**Mus musculus Smtn – Smoothelin**

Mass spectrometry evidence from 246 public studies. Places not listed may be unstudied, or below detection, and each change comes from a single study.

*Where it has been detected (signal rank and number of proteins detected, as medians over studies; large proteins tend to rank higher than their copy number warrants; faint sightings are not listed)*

- aortic root; no. 49 of 2400 (1 study)
- intestinal smooth muscle; no. 37 of 960 (1 study)
- small mesenteric artery; no. 45 of 1100 (1 study)
- thoracic aorta; no. 120 of 4400 (2 studies, 75 to 160)
- middle cerebral artery; no. 59 of 1100 (1 study)
- aortic arch; no. 80 of 1700 (3 studies, 79 to 220)
- aorta; no. 110 of 2800 (6 studies, 55 to 150)
- superior mesenteric artery; no. 160 of 2400 (1 study)
- cecum; no. 230 of 4200 (1 study)
- stomach; no. 380 of 7700 (3 studies, 360 to 470)
- colon; no. 290 of 3400 (11 studies, middle half 140 to 500)
- colon (Mus musculus with Citrobacter rodentium); no. 340 of 4700 (1 study)
- podocytes; no. 540 of 7400 (1 study)
- large intestine; no. 590 of 7300 (1 study)
- kidney medullary cells; no. 460 of 4200 (1 study)
- cecal submucosal edema; no. 350 of 2100 (1 study)
- intestine; no. 700 of 7600 (3 studies, 700 to 890)
- carotid artery; no. 160 of 300 (1 study)
- plantaris muscle; no. 180 of 300 (1 study)
- distal colon; no. 820 of 6000 (1 study)
- glomeruli; no. 1100 of 9700 (1 study)
- ileum (Mus musculus with Schistosoma mansoni); no. 350 of 1100 (1 study)
- circle of Willis; no. 730 of 4000 (1 study)
- mIMCD-3 cells; no. 920 of 5100 (2 studies, 760 to 1100)
- intestinal crypt (Paneth cell-enriched); no. 420 of 1000 (1 study)
- prostate; no. 750 of 3100 (2 studies, 700 to 800)
- cortical GFP-negative cells; no. 820 of 3200 (1 study)
- jejunum; no. 1100 of 5400 (3 studies, 470 to 2800)
- proximal colon; no. 1300 of 5900 (1 study)
- diaphragm; no. 1400 of 6100 (1 study)
- triceps brachii muscle; no. 800 of 2000 (1 study)
- muscle; no. 1100 of 3500 (1 study)
- renal proximal tubule cells; no. 950 of 2000 (1 study)
- ileum; no. 840 of 1600 (3 studies, 440 to 1500)
- right atrium; no. 1600 of 5500 (2 studies, 1000 to 2100)
- glomerulus; no. 1700 of 6200 (4 studies, 1400 to 2800)
- CLU177 cells; no. 1400 of 4100 (1 study)
- skeletal muscle; no. 1400 of 3700 (10 studies, middle half 1200 to 1800)
- soleus muscle; no. 1600 of 4900 (4 studies, 830 to 2400)
- tenocytes; no. 1800 of 6200 (1 study)
- left atrium; no. 1700 of 5300 (2 studies, 1300 to 2100)
- sciatic nerve; no. 1900 of 6400 (5 studies, 1700 to 2400)
- intestinal crypts; no. 1500 of 3800 (2 studies, 1400 to 1600)
- kidney glomerulus; no. 2400 of 8800 (1 study)
- Hepa 1-6 cells; no. 2300 of 7800 (1 study)
- muscle-tendon junction; no. 1600 of 3400 (1 study)
- mesangial cells; no. 1600 of 3500 (1 study)
- ovary; no. 2200 of 6900 (2 studies, 2100 to 2400)
- heart; no. 1800 of 4200 (23 studies, middle half 1200 to 2200)
- sublingual gland; no. 1700 of 3900 (1 study)
- embryonic fibroblasts; no. 2200 of 6500 (16 studies, middle half 1700 to 2500)
- peripheral nerve; no. 1500 of 2900 (1 study)
- heart left ventricle; no. 1900 of 5000 (3 studies, 640 to 2800)
- right ventricle; no. 1900 of 4900 (3 studies, 1900 to 2200)
- ML-1 cells; no. 2300 of 7000 (1 study)
- quadriceps muscle; no. 1600 of 3100 (3 studies, 1400 to 1800)
- tibialis anterior muscle; no. 1500 of 3000 (1 study)
- cardiomyocytes; no. 2200 of 5800 (2 studies, 1800 to 2500)
- epididymal white adipose tissue; no. 2200 of 5900 (2 studies, 690 to 3700)
- left ventricle; no. 2100 of 4800 (5 studies, 1400 to 2900)
- gastrocnemius muscle; no. 1700 of 3400 (4 studies, 1200 to 1800)
- lung; no. 2400 of 6300 (15 studies, middle half 1900 to 2700)
- small cell lung cancer cells; no. 2300 of 5700 (1 study)
- small intestine; no. 2400 of 6000 (2 studies, 1800 to 3000)
- pre-B cells; no. 1700 of 3100 (1 study)
- lung fibroblasts; no. 2600 of 7100 (1 study)
- submandibular gland; no. 2000 of 3900 (1 study)
- alveolar type 2 cells; no. 2000 of 3700 (1 study)
- E0771 cells; no. 2600 of 6000 (1 study)
- rectus femoris muscle; no. 1800 of 2700 (1 study)
- heart infarct border zone; no. 1900 of 2900 (1 study)
- embryonic stem cells; no. 2600 of 5700 (7 studies, 2400 to 5600)
- forebrain; no. 3000 of 7600 (1 study)
- subcutaneous white adipose tissue; no. 3100 of 7100 (2 studies, 2900 to 3200)
- prefrontal cortex; no. 3000 of 6400 (1 study)
- brain endothelial cells; no. 2800 of 5500 (3 studies, 2500 to 4000)
- gastruloids; no. 2900 of 5500 (1 study)
- NIH-3T3 cells; no. 2900 of 5700 (3 studies, 720 to 3400)
- bEnd.3 cells; no. 2900 of 5300 (2 studies, 2800 to 2900)
- MH22a cells; no. 3100 of 6300 (1 study)
- KP-1 cells; no. 2400 of 3600 (1 study)
- fibroblasts; no. 3200 of 6400 (2 studies, 3000 to 3500)
- tendon; no. 2400 of 3600 (1 study)
- C2C12 myotubes; no. 3000 of 5400 (2 studies, 2500 to 3600)
- muscle stem cells; no. 3200 of 5900 (2 studies, 1900 to 4500)
- gonadal adipose tissue; no. 3300 of 6400 (1 study)
- colon epithelium (Mus musculus with Citrobacter rodentium); no. 3300 of 6300 (1 study)
- AML12 cells; no. 3200 of 5600 (2 studies, 2100 to 4400)
- iKras PDAC cells; no. 3100 of 5100 (1 study)
- pluripotent stem cells; no. 3600 of 7000 (1 study)
- Pfa1 cells; no. 2800 of 4100 (1 study)
- MEF cells; no. 3100 of 5100 (1 study)
- spleen; no. 3900 of 7800 (8 studies, middle half 3200 to 4600)
- brown adipose tissue; no. 3500 of 6100 (3 studies, 2900 to 4800)
- lung adenocarcinoma cells; no. 3300 of 5500 (1 study)
- intestinal epithelial cells; no. 3800 of 7300 (1 study)
- kidney; no. 3600 of 6300 (10 studies, middle half 2700 to 4000)
- C2C12 cells; no. 3500 of 6100 (2 studies, 2900 to 4100)
- dorsal root ganglion; no. 4100 of 7900 (3 studies, 2700 to 4800)
- visceral adipose tissue; no. 3700 of 6300 (2 studies, 1900 to 5400)
- brain; no. 3800 of 6900 (5 studies, 630 to 6300)
- paw skin; no. 4000 of 6900 (2 studies, 3900 to 4100)
- CGR8 cells; no. 3700 of 6000 (1 study)
- B16-F10 cells; no. 4100 of 7400 (1 study)
- liver sinusoidal endothelial cells; no. 4000 of 6500 (1 study)
- subcutaneous adipose tissue; no. 4600 of 8700 (1 study)
- LLC cells; no. 3700 of 5500 (1 study)
- LM3 cells; no. 3800 of 5800 (1 study)
- testis; no. 4600 of 8400 (3 studies, 4100 to 5700)
- mammary xenograft tumor (Homo sapiens with Mus musculus); no. 4700 of 8100 (1 study)
- spinal cord; no. 4500 of 6900 (1 study)
- colon epithelial cells; no. 4500 of 6800 (3 studies, 2000 to 5400)
- adipose tissue; no. 4500 of 6500 (1 study)
- liver; no. 4600 of 6800 (4 studies, 3500 to 5400)
- hepatoma cells; no. 5200 of 8600 (1 study)
- CD8+ T cells; no. 4700 of 6700 (1 study)
- spinal cord stem cell cultures; no. 5200 of 7700 (1 study)
- pancreas; no. 5300 of 7900 (1 study)

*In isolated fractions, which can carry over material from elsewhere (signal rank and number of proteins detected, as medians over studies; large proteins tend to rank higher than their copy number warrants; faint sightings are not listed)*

- prostate dorsolateral lobe, extracellular matrix; no. 34 of 1200 (1 study)
- urinary bladder, integral membranes; no. 110 of 1800 (1 study)
- small intestinal epithelial cells, cytosol; no. 850 of 4900 (1 study)
- heart left ventricle, soluble fraction; no. 750 of 3800 (1 study)
- heart, decellularized extracellular matrix; no. 660 of 2600 (1 study)
- small intestinal epithelial cells, membranes; no. 1300 of 6400 (1 study)
- mesothelial cells, cytosol; no. 1300 of 4200 (1 study)
- heart, membranes; no. 1400 of 4900 (1 study)
- brain microvessels, microvascular fragments; no. 2300 of 9100 (1 study)
- embryonic stem cells, chromatin; no. 2300 of 7900 (1 study)

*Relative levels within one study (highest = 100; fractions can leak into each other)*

- mesangial cells 100
- kidney 100, brain 26, liver 22
- intestinal smooth muscle 100, intestinal crypt (Paneth cell-enriched) 9, intestinal villus 2
- kidney 100, brain 47, liver 44
- stomach 100, large intestine 74, skeletal muscle 26, small intestine 17, down to bone marrow 5
- sciatic nerve 100, paw skin 41, dorsal root ganglion 28

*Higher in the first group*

- EpCAM+ colonic epithelial cells sorted from distal colon of C57BL/6 mice | C. rodentium-attached vs non-attached cells, wild-type infection at 6 dpi | 2.1× (n=3)
- EpCAM+ colonic epithelial cells sorted from distal colon of C57BL/6 mice | C. rodentium-attached vs non-attached cells, CRM12 infection at 6 dpi | 2.4× (n=3)
- mouse embryonic stem cells (E14TG2a) differentiated towards epiblast-like cells | 24 h of epiblast-like cell induction vs untreated | 5.8× (n=4)
- mouse E14Tg2a embryonic stem cells | serum/LIF steady state vs 2iL ground state | 2.9× (n=3)
- mouse E14Tg2a embryonic stem cells | epiblast-like stem cells (72 h) vs 2iL ground state | 1.6× (n=3)
- mouse E14Tg2a embryonic stem cells | 2iL to serum/LIF for 1 day vs 2iL | 4.3× (n=3)
- mouse E14Tg2a embryonic stem cells | 2iL to serum/LIF for 7 days vs 2iL | 1.7× (n=3)
- epididymal visceral white adipose tissue of mice | 8 weeks high-fat diet vs 8 weeks regular chow | 2.9× (n=5)
- mouse Hepa1-6 hepatoma cells | 6-AN/Cys@ZIF-8 (24 h) vs untreated | 1.8× (n=4)
- leukemia stem cell-enriched GFP+Kit+ bone marrow cells from mice transplanted with LSK cells transduced with an oncogene | AML1-ETO-driven vs MLL-AF9-driven leukemia | 2.2× (n=4)
- Lin-negative leukemia stem cells sorted from spleens of leukemic mice | Slc6a6 (TauT) knockout vs wild type | 1.9× (n=5)
- livers of adult female mice after 24 h fasting | hepatocyte Tsc1 knockout with RagA GTP vs wild type | 1.5× (n=4)
- distant normal liver tissue of mice with hepatocellular carcinoma | HCC recurrence vs no recurrence | 2.5× (n=7)
- mouse MBEC4 brain microvascular endothelial cells | low arginine vs normal arginine medium, both with DMSO | 1.6× (n=3)
- mouse MBEC4 brain microvascular endothelial cells | low arginine vs normal arginine medium, both with GCN2iB | 1.5× (n=3)
- mouse embryonic fibroblast (MEF) cells | osmotic stress (sucrose 450 mosm/L, 24 h) vs control medium, both mock transfected | 1.8× (n=5)
- mouse embryonic fibroblast (MEF) cells | osmotic stress (sucrose 450 mosm/L, 24 h) vs control medium, both Bpgm knockdown | 1.5× (n=5)
- mouse NIH3T3 fibroblasts, fixed and sorted by cell cycle phase | G2 and M phase vs G1 phase | 2.6× (n=4)
- primary myoblasts isolated from mouse gastrocnemius muscle and expanded in culture | ERK inhibitor (24 h) vs DMSO | quantified only in ERK inhibitor (n=3)

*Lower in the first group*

- aorta arch of adult male Ldlr-/- mice | high-fat diet vs normal chow diet | 1.8× (n=5)
- aorta segments of adult male Apoe-/- mice | angiotensin II infusion vs saline | 2.7× (n=48)
- aorta segments of adult male Ldlr-/- mice | angiotensin II infusion vs saline | 2.2× (n=48)
- aorta of Ldlr-deficient mice | high-fat diet vs regular chow diet, 6 months | 2× (n=4)
- whole aorta of Srf-floxed mice treated with tamoxifen | smooth muscle Srf knockout vs Cre-negative control | 1.7× (n=6)
- FACS-sorted blood progenitor cells from mice | GATA-2 -77 enhancer mutant vs wild type | 1.6× (n=3)
- cultured Kras-driven mouse cancer cells (PMXS vector control line) | 24 h starvation vs untreated | 1.6× (n=3)
- decellularized extracellular matrix of colon from mice | DSS colitis day 10 vs healthy | 4.1× (n=5)
- decellularized extracellular matrix of colon from mice | DSS colitis day 38 vs healthy | 3.4× (n=5)
- cultured mouse cells with mutant ZNG1 vs cultured mouse cells with wild-type ZNG1 | ZNG1 mutant vs wild type, both with Beng50 | 2.5× (n=4)
- mouse embryonic fibroblasts and early iPSC colonies during reprogramming with Yamanaka factors | day 3 vs day 0 of reprogramming, wild-type | 4.3× (n=3)
- mouse embryonic fibroblasts and early iPSC colonies during reprogramming with Yamanaka factors | day 3 vs day 0 of reprogramming, CYLD-deficient | 5× (n=3)
- immortalized mouse embryonic fibroblasts | Lonp1 siRNA knockdown (48 h) vs non-targeting siRNA | quantified only in control (n=3)
- mouse EPP2 pancreatic cancer cells with doxycycline-induced Cas9 | 50 nM rapamycin (40 h) vs DMSO in Ctu1 knockout cells | 1.6× (n=5)
- mouse EPP2 pancreatic cancer cells with doxycycline-induced Cas9 | 50 nM rapamycin (40 h) vs DMSO in Elp3 knockout cells | 1.7× (n=5)
- mouse embryonic stem cell-derived gastruloids | 48 h vs 0 h | 1.5× (n=3)
- mouse embryonic stem cell-derived gastruloids | 72 h vs 0 h | quantified only in 0 h (n=3)
- mouse embryonic stem cell-derived gastruloids | 96 h vs 0 h | quantified only in 0 h (n=3)
- mouse embryonic stem cell-derived gastruloids | 120 h vs 0 h | quantified only in 0 h (n=3)
- heart tissue of mice | heterozygous Chchd10 mutant knock-in vs wild type | 1.3× (n=4)
- heart of young mice | cardiac-specific Cox10 knockout vs wild type | 2.1× (n=5)
- hearts of mice | AAV wild-type Rbm20 vs PBS, in wild-type mice | 1.4× (n=4)
- hearts of mice | Rbm20-R636Q homozygous (DCM) vs wild type, both given PBS | 1.4× (n=4)
- mouse HL-1 cardiomyocyte cells | hypoxia (10% O2) 48 h vs normoxia | 4.4× (n=3)
- intestinal epithelial cells isolated from the colon of mice | wild-type Citrobacter rodentium infection vs uninfected | 1.6× (n=2)
- Slc33a1 knockout KPK mouse lung cancer cells | Slc33a1 knockout with empty vector vs Slc33a1 cDNA add-back | 1.6× (n=3)
- tibialis anterior skeletal muscle of adult mice | p300/CBP double knockout (day 3) vs wild type | 1.4× (n=3)
- tibialis anterior skeletal muscle of adult mice | p300/CBP double knockout (day 5) vs wild type | 2.1× (n=3)
- myofibrillar fraction of gastrocnemius muscle of male CD2F1 mice | C26 cancer cachexia vs saline-injected control | 1.6× (n=6)
- back skin of adult mice | imiquimod with vehicle gel vs vehicle gel only | 1.6× (n=6)
- superior mesenteric artery of 14-week-old mice | smooth muscle-specific LRP1 knockout vs wild type | 2.8× (n=4)

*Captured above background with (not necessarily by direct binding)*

- APEX2 proximity-labelling streptavidin pull-downs from mouse C2C12 myoblasts | Twinkle-K320E-APEX2 vs empty vector | quantified only in K320E-APEX2 (n=3)
- pull-downs with recombinant human FLNc domains from lysates of differentiated mouse C2 myotubes | FLNc d18-21 pull-down vs FLNc d1-3 pull-down | 39× (n=5)
- TurboID streptavidin pull-downs from mouse embryonic fibroblast cells | TurboID pull-down vs general negative control | 2.3× (n=5)

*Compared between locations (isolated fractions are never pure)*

- Mus musculus | GFP-positive interneurons vs GFP-negative cells, both from sham mice | 6× lower (n=6)
- laser-capture microdissected regions of mouse small intestine | crypt region (Paneth cell-enriched) vs villi | 4.1× higher (n=3)
- laser-capture microdissected regions of mouse small intestine | crypt region (Paneth cell-enriched) vs smooth muscle | 11× lower (n=3)
- Mus musculus | villi vs crypts, both pair-fed | 1.8× lower (n=7)
- Mus musculus | kidney vs brain | 3.8× higher (n=2)
- Mus musculus | kidney vs brain | 2.1× higher (n=2)
- Mus musculus nuclear extract | kidney vs liver, ZT7 | 8.6× higher (n=3)
- Mus musculus nuclear extract | lung vs liver, ZT7 | 9.1× higher (n=3)
- Mus musculus nuclear extract | lung vs liver, ZT10 | 9.1× higher (n=3)
- Mus musculus | mesangial cells vs endothelial cells | quantified only in mesangial (n=5)
- Mus musculus | epithelial cell-enriched fraction vs whole jejunum tissue | 6× lower (n=9)
- soleus muscle of mice, dissected into parts | tendon vs central muscle | 3.8× lower (n=4)

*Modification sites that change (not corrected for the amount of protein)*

- S304 phosphorylation (Q921U8): mouse embryonic stem cells grown in SILAC medium | etoposide (0.5 µM, 4 h) vs untreated | 2.2× lower (n=2)
- S304 phosphorylation (Q921U8): quiescent primary lung fibroblasts from mice, grown to confluence in culture | 32 °C vs 37 °C, both in 350 mOsm/l medium | 1.5× lower (n=2)
- S304 phosphorylation (Q921U8): mouse NIH3T3 cell clones stably expressing human Erk1 | day 3 vs day 1 after plating, wild-type Erk1 | 5.5× lower (n=3)
- S304 phosphorylation (Q921U8): mouse NIH3T3 cell clones stably expressing human Erk1 | day 3 vs day 1 after plating, Erk1 R84H | 16× lower (n=3)
- S304 phosphorylation (Q921U8): mouse NIH3T3 cell clones stably expressing human Erk1 | day 3 vs day 1 after plating, Erk1 R84S | 3.7× lower (n=3)
- S340 phosphorylation (Q921U8): mouse embryonic stem cells grown in SILAC medium | etoposide (0.5 µM, 4 h) vs untreated | 4.3× higher (n=2)
- S357 phosphorylation (Q921U8): mouse NIH3T3 cell clones stably expressing human Erk1 | day 3 vs day 1 after plating, wild-type Erk1 | 4× lower (n=3)
- S357 phosphorylation (Q921U8): mouse NIH3T3 cell clones stably expressing human Erk1 | day 3 vs day 1 after plating, Erk1 R84S | 3.8× lower (n=3)
- S673 phosphorylation (Q921U8): left ventricle tissue of adult mice | enalapril and metoprolol vs saline, in sham-operated mice | 3.4× lower (n=6)
- S798 phosphorylation (Q921U8): left ventricle tissue of adult mice | enalapril and metoprolol vs saline, in sham-operated mice | 3.5× lower (n=6)
- S798 phosphorylation (Q921U8): muscle bundles of mice | compound 258 (2 h) vs vehicle (2 h) | 1.8× higher (n=5)
- S798 phosphorylation (Q921U8): muscle bundles of mice | compound 258 (30 min) vs vehicle (30 min) | 1.7× higher (n=5)
- S798 phosphorylation (Q921U8): mouse NIH3T3 cell clones stably expressing human Erk1 | day 3 vs day 1 after plating, Erk1 R84H | 5.5× lower (n=3)
- S798 phosphorylation (Q921U8): mouse NIH3T3 cell clones stably expressing human Erk1 | BVD-523 vs no inhibitor, Erk1 R84S, day 3 | 6.5× lower (n=3)
- T440 phosphorylation (Q921U8): ULK1/ULK2 double knockout mouse embryonic fibroblasts | HBSS starvation (1 h) vs fed DMEM, in ULK1-re-expressing cells | 1.6× lower (n=5)